**Daphnia magna APZ42_013303 (Phosphoglycerate kinase) [A0A0P5YYS5]**

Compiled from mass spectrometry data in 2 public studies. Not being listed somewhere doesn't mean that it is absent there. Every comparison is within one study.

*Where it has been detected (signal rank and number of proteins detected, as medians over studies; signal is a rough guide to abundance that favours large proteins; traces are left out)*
  whole body; no. 210 of 4400 (1 study)
  whole organism; no. 160 of 2300 (1 study)
  gut; no. 430 of 5000 (1 study)